# HIST1H2BN, Histone H2B, Homo sapiens

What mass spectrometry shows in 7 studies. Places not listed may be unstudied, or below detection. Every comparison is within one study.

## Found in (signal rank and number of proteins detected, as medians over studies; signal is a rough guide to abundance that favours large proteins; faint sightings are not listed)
- K029A cells  #1 of 6600 (1 study)
- RPMI 8226 cells  #10 of 1600 (1 study)
- ARPE-19 cells  #73 of 8300 (1 study)
- urothelial cells  #77 of 7500 (1 study)
- renal proximal tubular epithelial cells  #88 of 7500 (1 study)
- renal proximal tubular epithelial cells (Homo sapiens with BK polyomavirus)  #92 of 7500 (1 study)
- urothelial cells (Homo sapiens with BK polyomavirus)  #99 of 7500 (1 study)
- mitral valve  #210 of 780 (1 study)
- prefrontal cortex  #1000 of 1600 (1 study)

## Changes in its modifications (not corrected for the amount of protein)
- S39 phosphorylation (U3KQK0): human RPE-1 retinal pigment epithelial cells; DYRK1A(WT)-SFB overexpression vs parental: 3.9-fold lower (n=4)
- S39 phosphorylation (U3KQK0): human RPE-1 retinal pigment epithelial cells; kinase-dead DYRK1A(K188R)-SFB vs wild-type DYRK1A-SFB overexpression: 2.8-fold higher (n=4)
- S57 phosphorylation (U3KQK0): human RPE-1 retinal pigment epithelial cells; DYRK1A(WT)-SFB overexpression vs parental: 1.7-fold lower (n=4)